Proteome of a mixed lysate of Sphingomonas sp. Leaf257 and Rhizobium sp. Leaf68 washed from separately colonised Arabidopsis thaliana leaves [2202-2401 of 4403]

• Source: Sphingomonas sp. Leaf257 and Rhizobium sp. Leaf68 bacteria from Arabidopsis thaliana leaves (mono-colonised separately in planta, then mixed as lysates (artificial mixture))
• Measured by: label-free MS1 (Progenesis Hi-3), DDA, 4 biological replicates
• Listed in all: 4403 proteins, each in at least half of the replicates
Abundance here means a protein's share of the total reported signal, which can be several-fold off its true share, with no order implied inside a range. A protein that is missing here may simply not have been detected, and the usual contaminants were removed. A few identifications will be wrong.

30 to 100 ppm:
• 1736231.3.peg.1047 (Putrescine transport ATP-binding protein PotG (TC 3.A.1.11.2)) from Rhizobium sp. Leaf68
• 1736231.3.peg.138 (Uncharacterized metal-dependent hydrolase YcfH) from Rhizobium sp. Leaf68
• 1736231.3.peg.1500 (hypothetical protein) from Rhizobium sp. Leaf68
• 1736231.3.peg.1518 (Hemolysins and related proteins containing CBS domains) from Rhizobium sp. Leaf68
• 1736231.3.peg.1558 (hypothetical protein) from Rhizobium sp. Leaf68
• 1736231.3.peg.1612 (gamma-aminobutyric acid ABC transporter, ATP-binding protein 1) from Rhizobium sp. Leaf68
• 1736231.3.peg.1726 (Xanthine dehydrogenase, molybdenum binding subunit (EC 1.17.1.4)) from Rhizobium sp. Leaf68
• 1736231.3.peg.1731 (Putative oxidoreductase) from Rhizobium sp. Leaf68
• 1736231.3.peg.1806 (Ubiquinol-cytochrome C reductase, cytochrome B subunit (EC 1.10.2.2)) from Rhizobium sp. Leaf68
• 1736231.3.peg.1956 (16S rRNA (cytosine(1402)-N(4))-methyltransferase (EC 2.1.1.199)) from Rhizobium sp. Leaf68
• 1736231.3.peg.1984 (Conserved uncharacterized protein CreA) from Rhizobium sp. Leaf68
• 1736231.3.peg.1995 (Nicotinamidase (EC 3.5.1.19)) from Rhizobium sp. Leaf68
• 1736231.3.peg.2100 (Protein translocase subunit SecY) from Rhizobium sp. Leaf68
• 1736231.3.peg.2394 (PaaD-like protein (DUF59) involved in Fe-S cluster assembly) from Rhizobium sp. Leaf68
• 1736231.3.peg.2477 (Fructose-1,6-bisphosphatase, Mycobacterial type SUP1 (EC 3.1.3.11)) from Rhizobium sp. Leaf68
• 1736231.3.peg.2600 (L,D-transpeptidase) from Rhizobium sp. Leaf68
• 1736231.3.peg.2825 (ABC transporter, substrate-binding protein (cluster 1, maltose/g3p/polyamine/iron)) from Rhizobium sp. Leaf68
• 1736231.3.peg.2912 (T6SS component TssK (ImpJ/VasE)) from Rhizobium sp. Leaf68
• 1736231.3.peg.2999 (hypothetical protein) from Rhizobium sp. Leaf68
• 1736231.3.peg.3037 (Universal stress protein UspA and related nucleotide-binding proteins) from Rhizobium sp. Leaf68
• 1736231.3.peg.3055 (PTS IIA-like nitrogen-regulatory protein PtsN) from Rhizobium sp. Leaf68
• 1736231.3.peg.3151 (Cytidine deaminase (EC 3.5.4.5)) from Rhizobium sp. Leaf68
• 1736231.3.peg.319 (Phosphohistidine phosphatase SixA) from Rhizobium sp. Leaf68
• 1736231.3.peg.3319 (Allophanate hydrolase 2 subunit 1 (EC 3.5.1.54) / Allophanate hydrolase 2 subunit 2 (EC 3.5.1.54)) from Rhizobium sp. Leaf68
• 1736231.3.peg.3425 (TRAP-type C4-dicarboxylate transport system, periplasmic component) from Rhizobium sp. Leaf68
• 1736231.3.peg.3437 (Fe-containing alcohol dehydrogenase AttL) from Rhizobium sp. Leaf68
• 1736231.3.peg.3550 (Alanylphosphatidylglycerol hydrolase, periplasmic) from Rhizobium sp. Leaf68
• 1736231.3.peg.3688 (High-affinity choline uptake protein BetT) from Rhizobium sp. Leaf68
• 1736231.3.peg.3721 (Dipeptidyl carboxypeptidase Dcp (EC 3.4.15.5)) from Rhizobium sp. Leaf68
• 1736231.3.peg.3767 (Signal recognition particle protein Ffh) from Rhizobium sp. Leaf68
• 1736231.3.peg.381 (Aspartyl-tRNA(Asn) amidotransferase subunit C (EC 6.3.5.6) @ Glutamyl-tRNA(Gln) amidotransferase subunit C (EC 6.3.5.7)) from Rhizobium sp. Leaf68
• 1736231.3.peg.3849 (Acyl-CoA thioesterase II (EC 3.1.2.-)) from Rhizobium sp. Leaf68
• 1736231.3.peg.3858 (Pyridoxal phosphate-containing protein YggS) from Rhizobium sp. Leaf68
• 1736231.3.peg.4060 (Glucose-1-phosphate thymidylyltransferase (EC 2.7.7.24)) from Rhizobium sp. Leaf68
• 1736231.3.peg.407 (DNA polymerase III alpha subunit (EC 2.7.7.7)) from Rhizobium sp. Leaf68
• 1736231.3.peg.4137 (Peptide chain release factor 1) from Rhizobium sp. Leaf68
• 1736231.3.peg.4140 (Methylmalonyl-CoA mutase (EC 5.4.99.2) / B12 binding domain of Methylmalonyl-CoA mutase (EC 5.4.99.2)) from Rhizobium sp. Leaf68
• 1736231.3.peg.4252 (NAD(P) transhydrogenase N-domain of subunit alpha (EC 1.6.1.2) / NAD(P) transhydrogenase C-domain of subunit alpha (EC 1.6.1.2)) from Rhizobium sp. Leaf68
• 1736231.3.peg.4297 (Proline dipeptidase) from Rhizobium sp. Leaf68
• 1736231.3.peg.4332 (hypothetical protein) from Rhizobium sp. Leaf68
• 1736231.3.peg.4402 (Cyclohexadienyl dehydrogenase (EC 1.3.1.12)(EC 1.3.1.43)) from Rhizobium sp. Leaf68
• 1736231.3.peg.4429 (Glutathione S-transferase family protein) from Rhizobium sp. Leaf68
• 1736231.3.peg.4627 (4-hydroxyproline epimerase (EC 5.1.1.8)) from Rhizobium sp. Leaf68
• 1736231.3.peg.4636 (LSU ribosomal protein L34p) from Rhizobium sp. Leaf68
• 1736231.3.peg.500 (hypothetical protein) from Rhizobium sp. Leaf68
• 1736231.3.peg.530 from Rhizobium sp. Leaf68
• 1736231.3.peg.552 (4-hydroxythreonine-4-phosphate dehydrogenase (EC 1.1.1.262)) from Rhizobium sp. Leaf68
• 1736231.3.peg.665 (OsmC/Ohr family protein) from Rhizobium sp. Leaf68
• 1736231.3.peg.792 (Trans-aconitate 2-methyltransferase (EC 2.1.1.144)) from Rhizobium sp. Leaf68
• 1736231.3.peg.826 (Betaine aldehyde dehydrogenase (EC 1.2.1.8)) from Rhizobium sp. Leaf68
• 1736231.3.peg.867 (FIG00984616: hypothetical protein) from Rhizobium sp. Leaf68
• 1736231.3.peg.876 (THIO:disulfide Interchange Protein) from Rhizobium sp. Leaf68
• 1736231.3.peg.937 (Phosphoribosylamine--glycine ligase (EC 6.3.4.13)) from Rhizobium sp. Leaf68
• 1736231.3.peg.943 (Glycyl-tRNA synthetase alpha chain (EC 6.1.1.14)) from Rhizobium sp. Leaf68
• 1736231.3.peg.990 (FIG043197: Inositol monophosphatase family protein) from Rhizobium sp. Leaf68
• 1736309.3.peg.1211 (CopG protein) from Sphingomonas sp. Leaf257
• 1736309.3.peg.1226 (Sulfide:quinone oxidoreductase, Type II) from Sphingomonas sp. Leaf257
• 1736309.3.peg.151 (Iron-sulfur cluster assembly protein SufD) from Sphingomonas sp. Leaf257
• 1736309.3.peg.1864 (Cell division protein FtsA) from Sphingomonas sp. Leaf257
• 1736309.3.peg.1902 (Sulfur carrier protein FdhD) from Sphingomonas sp. Leaf257
• 1736309.3.peg.1907 (Threonine dehydratase, catabolic (EC 4.3.1.19) @ L-serine dehydratase, (PLP)-dependent (EC 4.3.1.17)) from Sphingomonas sp. Leaf257
• 1736309.3.peg.2061 (Excinuclease ABC subunit A paralog of unknown function) from Sphingomonas sp. Leaf257
• 1736309.3.peg.2062 (Predicted dye-decolorizing peroxidase (DyP), encapsulated subgroup) from Sphingomonas sp. Leaf257
• 1736309.3.peg.2117 (hypothetical protein) from Sphingomonas sp. Leaf257
• 1736309.3.peg.2213 (dTDP-4-dehydrorhamnose reductase (EC 1.1.1.133)) from Sphingomonas sp. Leaf257
• 1736309.3.peg.233 (Selenoprotein O and cysteine-containing homologs) from Sphingomonas sp. Leaf257
• 1736309.3.peg.2438 (Cytochrome O ubiquinol oxidase subunit I (EC 1.10.3.-)) from Sphingomonas sp. Leaf257
• 1736309.3.peg.2485 from Sphingomonas sp. Leaf257
• 1736309.3.peg.2487 (hypothetical protein) from Sphingomonas sp. Leaf257
• 1736309.3.peg.2502 (RND efflux system, inner membrane transporter) from Sphingomonas sp. Leaf257
• 1736309.3.peg.2509 (4-hydroxyphenylpyruvate dioxygenase (EC 1.13.11.27)) from Sphingomonas sp. Leaf257
• 1736309.3.peg.253 (Patatin) from Sphingomonas sp. Leaf257
• 1736309.3.peg.2548 (hypothetical protein) from Sphingomonas sp. Leaf257
• 1736309.3.peg.2554 (Arylesterase precursor (EC 3.1.1.2)) from Sphingomonas sp. Leaf257
• 1736309.3.peg.2705 (hypothetical protein) from Sphingomonas sp. Leaf257
• 1736309.3.peg.2730 (hypothetical protein) from Sphingomonas sp. Leaf257
• 1736309.3.peg.2773 (Diaminopimelate epimerase (EC 5.1.1.7)) from Sphingomonas sp. Leaf257
• 1736309.3.peg.2779 (NAD(P) transhydrogenase N-domain of subunit alpha (EC 1.6.1.2)) from Sphingomonas sp. Leaf257
• 1736309.3.peg.2783 (hypothetical protein) from Sphingomonas sp. Leaf257
• 1736309.3.peg.2992 (hypothetical protein) from Sphingomonas sp. Leaf257
• 1736309.3.peg.2994 (Homoserine O-acetyltransferase (EC 2.3.1.31)) from Sphingomonas sp. Leaf257
• 1736309.3.peg.3625 (Phosphotransferase involved in threonylcarbamoyladenosine t(6)A37 formation in tRNA) from Sphingomonas sp. Leaf257
• 1736309.3.peg.3627 (FIG056333: sensor) from Sphingomonas sp. Leaf257
• 1736309.3.peg.3771 (hypothetical protein) from Sphingomonas sp. Leaf257
• 1736309.3.peg.4025 (Protease II (EC 3.4.21.83)) from Sphingomonas sp. Leaf257
• 1736309.3.peg.427 (Protein translocase subunit SecY) from Sphingomonas sp. Leaf257
• 1736309.3.peg.456 (Quinone oxidoreductase (EC 1.6.5.5)) from Sphingomonas sp. Leaf257
• 1736309.3.peg.462 (hypothetical protein) from Sphingomonas sp. Leaf257
• 1736309.3.peg.463 ((2E,6E)-farnesyl diphosphate synthase (EC 2.5.1.10)) from Sphingomonas sp. Leaf257
• 1736309.3.peg.538 (hypothetical protein) from Sphingomonas sp. Leaf257
• 1736309.3.peg.58 (Phosphopantothenoylcysteine decarboxylase (EC 4.1.1.36) / Phosphopantothenoylcysteine synthetase (EC 6.3.2.5)) from Sphingomonas sp. Leaf257
• 1736309.3.peg.70 (Cysteinyl-tRNA synthetase (EC 6.1.1.16)) from Sphingomonas sp. Leaf257
• 1736309.3.peg.710 (NADH pyrophosphatase (EC 3.6.1.22), decaps 5'-NAD modified RNA) from Sphingomonas sp. Leaf257
• 1736309.3.peg.711 (Prephenate dehydratase (EC 4.2.1.51)) from Sphingomonas sp. Leaf257
• 1736309.3.peg.879 (hypothetical protein) from Sphingomonas sp. Leaf257
• 1736309.3.peg.978 (mRNA 3-end processing factor) from Sphingomonas sp. Leaf257
• 1736309.3.peg.980 (Guanosine-3',5'-bis(diphosphate) 3'-pyrophosphohydrolase (EC 3.1.7.2) / GTP pyrophosphokinase (EC 2.7.6.5), (p)ppGpp synthetase II) from Sphingomonas sp. Leaf257

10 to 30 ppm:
• 1736231.3.peg.118 (hypothetical protein) from Rhizobium sp. Leaf68
• 1736231.3.peg.1181 (hypothetical protein) from Rhizobium sp. Leaf68
• 1736231.3.peg.1212 (Protein translocase subunit SecE) from Rhizobium sp. Leaf68
• 1736231.3.peg.1358 (hypothetical protein) from Rhizobium sp. Leaf68
• 1736231.3.peg.1488 (LSU ribosomal protein L36p @ LSU ribosomal protein L36p, zinc-independent) from Rhizobium sp. Leaf68
• 1736231.3.peg.1537 (Tol biopolymer transport system, TolR protein) from Rhizobium sp. Leaf68
• 1736231.3.peg.1549 (Outer surface protein) from Rhizobium sp. Leaf68
• 1736231.3.peg.1582 (Lactoylglutathione lyase (EC 4.4.1.5)) from Rhizobium sp. Leaf68
• 1736231.3.peg.1697 (Protein containing domains DUF404, DUF407) from Rhizobium sp. Leaf68
• 1736231.3.peg.1715 (L-lactate dehydrogenase) from Rhizobium sp. Leaf68
• 1736231.3.peg.1793 (Methyl-accepting chemotaxis sensor/transducer protein) from Rhizobium sp. Leaf68
• 1736231.3.peg.1863 (CDP-4-dehydro-6-deoxy-D-glucose 3-dehydratase (EC 4.2.1.-)) from Rhizobium sp. Leaf68
• 1736231.3.peg.1891 (Phytochrome, two-component sensor histidine kinase (EC 2.7.3.-)) from Rhizobium sp. Leaf68
• 1736231.3.peg.1892 (UPF0047 protein YjbQ) from Rhizobium sp. Leaf68
• 1736231.3.peg.1955 (Transcriptional regulator MraZ) from Rhizobium sp. Leaf68
• 1736231.3.peg.1979 (DNA ligase (NAD(+)) (EC 6.5.1.2)) from Rhizobium sp. Leaf68
• 1736231.3.peg.2005 (D-Lactate dehydrogenase, cytochrome c-dependent (EC 1.1.2.4)) from Rhizobium sp. Leaf68
• 1736231.3.peg.202 (Phosphoribosyl-AMP cyclohydrolase (EC 3.5.4.19)) from Rhizobium sp. Leaf68
• 1736231.3.peg.2063 (Excinuclease ABC subunit B) from Rhizobium sp. Leaf68
• 1736231.3.peg.2119 (putative secreted protein) from Rhizobium sp. Leaf68
• 1736231.3.peg.219 (Limit dextrin alpha-1,6-maltotetraose-hydrolase (EC 3.2.1.196)) from Rhizobium sp. Leaf68
• 1736231.3.peg.2218 (Anthranilate phosphoribosyltransferase (EC 2.4.2.18)) from Rhizobium sp. Leaf68
• 1736231.3.peg.2361 (PTPS-like type 4) from Rhizobium sp. Leaf68
• 1736231.3.peg.2473 (putative lipoprotein) from Rhizobium sp. Leaf68
• 1736231.3.peg.2565 (Alpha-D-GlcNAc alpha-1,2-L-rhamnosyltransferase (EC 2.4.1.-)) from Rhizobium sp. Leaf68
• 1736231.3.peg.2579 (hypothetical protein) from Rhizobium sp. Leaf68
• 1736231.3.peg.2588 (SAM-dependent methyltransferase) from Rhizobium sp. Leaf68
• 1736231.3.peg.2739 (Oxidoreductase YdhF) from Rhizobium sp. Leaf68
• 1736231.3.peg.2976 (Hypothetical protein Oant_3336) from Rhizobium sp. Leaf68
• 1736231.3.peg.3038 (Tryptophanyl-tRNA synthetase (EC 6.1.1.2)) from Rhizobium sp. Leaf68
• 1736231.3.peg.3089 (Gluconokinase (EC 2.7.1.12)) from Rhizobium sp. Leaf68
• 1736231.3.peg.3100 (Lipid A export permease/ATP-binding protein MsbA) from Rhizobium sp. Leaf68
• 1736231.3.peg.3140 (3-deoxy-manno-octulosonate cytidylyltransferase (EC 2.7.7.38)) from Rhizobium sp. Leaf68
• 1736231.3.peg.3183 (Tripartite tricarboxylate transporter TctC family) from Rhizobium sp. Leaf68
• 1736231.3.peg.3306 (hypothetical protein) from Rhizobium sp. Leaf68
• 1736231.3.peg.332 (Cell division organizing protein PopZ) from Rhizobium sp. Leaf68
• 1736231.3.peg.340 (ADP-ribose pyrophosphatase of COG1058 family (EC 3.6.1.13)) from Rhizobium sp. Leaf68
• 1736231.3.peg.3405 (hypothetical protein) from Rhizobium sp. Leaf68
• 1736231.3.peg.3483 (D-alanyl-D-alanine carboxypeptidase (EC 3.4.16.4)) from Rhizobium sp. Leaf68
• 1736231.3.peg.3587 (Hydroxyacylglutathione hydrolase (EC 3.1.2.6)) from Rhizobium sp. Leaf68
• 1736231.3.peg.3617 (RND efflux system, inner membrane transporter) from Rhizobium sp. Leaf68
• 1736231.3.peg.3654 (UDP-N-acetyl-D-glucosamine 6-dehydrogenase (EC 1.1.1.136)) from Rhizobium sp. Leaf68
• 1736231.3.peg.3691 (Oxidoreductase, short-chain dehydrogenase/reductase family) from Rhizobium sp. Leaf68
• 1736231.3.peg.3799 (pyridoxal-phosphate dependent enzyme family protein) from Rhizobium sp. Leaf68
• 1736231.3.peg.3845 (Outer membrane lipoprotein carrier protein LolA) from Rhizobium sp. Leaf68
• 1736231.3.peg.3932 (PTS system permease (IIAMan), nitrogen regulatory IIA protein) from Rhizobium sp. Leaf68
• 1736231.3.peg.3935 (DNA-binding response regulator ChvI) from Rhizobium sp. Leaf68
• 1736231.3.peg.3941 (Phosphoribosylformimino-5-aminoimidazole carboxamide ribotide isomerase (EC 5.3.1.16)) from Rhizobium sp. Leaf68
• 1736231.3.peg.4370 (Shikimate kinase I (EC 2.7.1.71)) from Rhizobium sp. Leaf68
• 1736231.3.peg.4586 (hypothetical protein) from Rhizobium sp. Leaf68
• 1736231.3.peg.512 (FMN-dependent NADH-azoreductase (EC 1.7.1.6)) from Rhizobium sp. Leaf68
• 1736231.3.peg.513 (hypothetical protein) from Rhizobium sp. Leaf68
• 1736231.3.peg.590 (LysM domain protein) from Rhizobium sp. Leaf68
• 1736231.3.peg.921 (RNA methyltransferase) from Rhizobium sp. Leaf68
• 1736231.3.peg.929 (Benzoate 1,2-dioxygenase (EC 1.14.12.10)) from Rhizobium sp. Leaf68
• 1736309.3.peg.1018 (hypothetical protein) from Sphingomonas sp. Leaf257
• 1736309.3.peg.106 (2-keto-3-deoxy-L-fuconate dehydrogenase) from Sphingomonas sp. Leaf257
• 1736309.3.peg.1076 (hypothetical protein) from Sphingomonas sp. Leaf257
• 1736309.3.peg.1112 (Ferredoxin reductase) from Sphingomonas sp. Leaf257
• 1736309.3.peg.1179 (hypothetical protein) from Sphingomonas sp. Leaf257
• 1736309.3.peg.1270 (polysaccharide biosynthesis protein CapD) from Sphingomonas sp. Leaf257
• 1736309.3.peg.1503 (Two-component system response regulator QseB) from Sphingomonas sp. Leaf257
• 1736309.3.peg.1685 (hypothetical protein) from Sphingomonas sp. Leaf257
• 1736309.3.peg.1700 from Sphingomonas sp. Leaf257
• 1736309.3.peg.1733 (pyridoxal-phosphate dependent enzyme family protein) from Sphingomonas sp. Leaf257
• 1736309.3.peg.1755 (Leucine aminopeptidase-related protein) from Sphingomonas sp. Leaf257
• 1736309.3.peg.1764 (N4-(beta-N-acetylglucosaminyl)-L-asparaginase, putative) from Sphingomonas sp. Leaf257
• 1736309.3.peg.1773 (TonB-dependent receptor) from Sphingomonas sp. Leaf257
• 1736309.3.peg.1827 (GTP cyclohydrolase I (EC 3.5.4.16) type 1) from Sphingomonas sp. Leaf257
• 1736309.3.peg.1911 (Protein containing domains DUF404, DUF407) from Sphingomonas sp. Leaf257
• 1736309.3.peg.1942 (TonB-dependent receptor) from Sphingomonas sp. Leaf257
• 1736309.3.peg.2016 (putative lipoprotein) from Sphingomonas sp. Leaf257
• 1736309.3.peg.2100 (hypothetical protein) from Sphingomonas sp. Leaf257
• 1736309.3.peg.2221 (hypothetical protein) from Sphingomonas sp. Leaf257
• 1736309.3.peg.2387 (Ribosome LSU-associated GTP-binding protein HflX) from Sphingomonas sp. Leaf257
• 1736309.3.peg.2473 (Phosphate ABC transporter, substrate-binding protein PstS (TC 3.A.1.7.1)) from Sphingomonas sp. Leaf257
• 1736309.3.peg.2501 (Efflux transport system, outer membrane factor (OMF) lipoprotein) from Sphingomonas sp. Leaf257
• 1736309.3.peg.2827 (hypothetical protein) from Sphingomonas sp. Leaf257
• 1736309.3.peg.3016 (OmpA-like transmembrane domain) from Sphingomonas sp. Leaf257
• 1736309.3.peg.3200 (Lactoylglutathione lyase (EC 4.4.1.5)) from Sphingomonas sp. Leaf257
• 1736309.3.peg.3261 (Phenylalanine-4-hydroxylase (EC 1.14.16.1)) from Sphingomonas sp. Leaf257
• 1736309.3.peg.3288 (Excinuclease ABC subunit B) from Sphingomonas sp. Leaf257
• 1736309.3.peg.3506 (Peptidoglycan D,D-transpeptidase MrdA (EC 3.4.16.4)) from Sphingomonas sp. Leaf257
• 1736309.3.peg.3536 (ATP-dependent DNA helicase RecG (EC 3.6.4.12)) from Sphingomonas sp. Leaf257
• 1736309.3.peg.3543 (NAD kinase (EC 2.7.1.23)) from Sphingomonas sp. Leaf257
• 1736309.3.peg.3561 (hypothetical protein) from Sphingomonas sp. Leaf257
• 1736309.3.peg.3653 (Beta-lactamase class C-like and penicillin binding proteins (PBPs) superfamily) from Sphingomonas sp. Leaf257
• 1736309.3.peg.3820 (Signal peptidase I (EC 3.4.21.89)) from Sphingomonas sp. Leaf257
• 1736309.3.peg.3849 (L-aspartate oxidase (EC 1.4.3.16)) from Sphingomonas sp. Leaf257
• 1736309.3.peg.3910 (16S rRNA (guanine(527)-N(7))-methyltransferase (EC 2.1.1.170)) from Sphingomonas sp. Leaf257
• 1736309.3.peg.3960 (Glycerol-3-phosphate dehydrogenase) from Sphingomonas sp. Leaf257
• 1736309.3.peg.3961 (N(6)-L-threonylcarbamoyladenine synthase (EC 2.3.1.234)) from Sphingomonas sp. Leaf257
• 1736309.3.peg.4064 (hypothetical protein) from Sphingomonas sp. Leaf257
• 1736309.3.peg.4122 (Acid phosphatase (EC 3.1.3.2)) from Sphingomonas sp. Leaf257
• 1736309.3.peg.4160 (hypothetical protein) from Sphingomonas sp. Leaf257
• 1736309.3.peg.4212 (hypothetical protein) from Sphingomonas sp. Leaf257
• 1736309.3.peg.44 (N-succinyl-L,L-diaminopimelate desuccinylase (EC 3.5.1.18)) from Sphingomonas sp. Leaf257
• 1736309.3.peg.737 (hypothetical protein) from Sphingomonas sp. Leaf257
• 1736309.3.peg.767 (DNA topoisomerase IV subunit B (EC 5.99.1.3)) from Sphingomonas sp. Leaf257
• 1736309.3.peg.790 (Oxidoreductase, short-chain dehydrogenase/reductase family) from Sphingomonas sp. Leaf257
• 1736309.3.peg.815 (hypothetical protein) from Sphingomonas sp. Leaf257
• 1736309.3.peg.827 (Threonylcarbamoyl-AMP synthase (EC 2.7.7.87) / SUA5 domain with internal deletion) from Sphingomonas sp. Leaf257
• 1736309.3.peg.923 (hypothetical protein) from Sphingomonas sp. Leaf257